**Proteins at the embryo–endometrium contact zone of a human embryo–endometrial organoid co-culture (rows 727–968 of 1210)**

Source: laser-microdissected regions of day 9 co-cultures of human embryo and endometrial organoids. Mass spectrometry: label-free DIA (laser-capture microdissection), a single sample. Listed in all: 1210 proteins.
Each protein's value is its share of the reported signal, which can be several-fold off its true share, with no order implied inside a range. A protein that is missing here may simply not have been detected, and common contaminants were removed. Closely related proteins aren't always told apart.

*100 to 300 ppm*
* ABCE1
* ACAT1
* ACIN1
* ACO1
* ACO2
* ACP1
* ACSL3
* AFDN
* AHCYL2
* AIFM1
* AKAP12
* AKR1B1
* ALDH2
* ALDH9A1
* ALOXE3
* ANPEP
* APCS
* APEH
* ARF3/ARF1
* ARHGAP1
* ARPC1B
* ATP2B4
* ATP5PB
* ATP5PO
* ATP6V0D1
* ATP6V1A
* BLVRB
* CAD
* CADM1
* CAPG
* CARM1
* CBR1
* CCAR2
* CD2AP
* CD44
* CD5L
* CDK1
* CEACAM1
* CHMP2A
* CIAPIN1
* CKAP5
* CLIC3
* CLINT1
* CPVL
* CSRP1
* CSTB
* CSTF2
* CTNNB1
* CTPS1
* CYB5R1
* CYCS
* CYFIP1
* DDB1
* DDX1
* DDX6
* DEK
* DHCR7
* DLD
* DMKN
* DNAJA1
* DNMT3L
* DPM1
* DPYSL2
* DRG1
* DSC2
* DTYMK
* DYNC1LI2
* ECE1
* ECH1
* EEF1E1
* EIF2S2
* EIF3D
* EIF3J
* EIF4E
* EIF5
* EIF5B
* ELOB
* ELOC
* EMC1
* EML2
* ENO2
* EPB41L2
* EPPK1
* EPS8L2
* ERGIC1
* ESYT2
* ETFB
* F12
* FAF2
* FAM162A
* FAM3C
* FARSB
* FH
* FKBP3
* FKBP4
* FLOT2
* G3BP1
* G3BP2
* GBF1
* GLRX3
* GMPPB
* GMPS
* GNA11
* GNAI2
* GSK3B
* H2BC26
* HACD3
* HADHA
* HDAC2
* HNRNPDL
* HRG
* HSD3B1/HSD3B2
* HSPB8
* IDH3A
* IGF2BP1
* IMMT
* IMPA2
* JPT2
* KARS1
* KIAA1217
* KPNA6
* LAMA5
* LAMB2
* LEMD2
* LGALS3BP
* LGALS7
* LIN28A
* LMO7
* LRRC47
* LRRFIP1
* LSM12
* LSS
* MACF1
* MAP2K1
* MAPK1
* MAT2A
* MAT2B
* MCM2
* MCM3
* MMP14
* MRTO4
* MTDH
* MUC5AC
* MYBBP1A
* MYO1B
* NAA15
* NAT10
* NCKAP1
* NDUFS1
* NHERF1
* NOMO3/NOMO1/NOMO2
* NOP58
* NRAS/KRAS
* NSDHL
* NSUN2
* NUDCD1
* NUDT5
* NUP93
* PABPC4
* PABPN1
* PACSIN2
* PAPOLA
* PARD6B
* PARP1
* PCMT1
* PDCD6
* PDIA5
* PES1
* PFAS
* PFDN2
* PGAM5
* PGRMC1
* PGRMC2
* PIGR
* PLOD1
* PLOD3
* PNN
* PPAT
* PPM1B
* PPP4C
* PRDX3
* PRDX4
* PRPF3
* PSAT1
* PSMA2
* PSMD12
* PSMD5
* PTBP3
* PTPRF
* PUF60
* PYGB
* PYGL
* QPCTL
* RANBP2
* RANGAP1
* RHOC
* RPL29
* RPL37A
* RSL1D1
* RTN3
* SART3
* SEC16A
* SEC24C
* SEPTIN11
* SEPTIN2
* SERPINA12
* SERPINB1
* SERPINB7
* SF3A1
* SHMT1
* SMARCA5/SMARCA1
* SNRNP200
* SNRPD1
* SNW1
* SORD
* SPAG9
* SQOR
* SRM
* SRP54
* SRP72
* SSRP1
* SUGT1
* SUPT16H
* TCERG1
* TINAGL1
* TJP2
* TMED4
* TMED7
* TNKS1BP1
* TPD52
* TPD52L2
* TPR
* TTLL12
* U2SURP
* UBR4
* UFL1
* VDAC3
* VPS4A
* WDR18
* WDR77
* XPO1
* ZNF185